# A0A8D1J5Z9 (Extended synaptotagmin-1) in Sus scrofa

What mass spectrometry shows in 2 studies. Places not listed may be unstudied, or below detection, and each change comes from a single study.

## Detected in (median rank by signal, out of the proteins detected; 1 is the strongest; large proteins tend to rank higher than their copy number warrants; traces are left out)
- oocytes; no. 21 of 1700 (1 study)
- small intestine submucosa; no. 270 of 1300 (1 study)
- vocal fold; no. 360 of 1600 (1 study)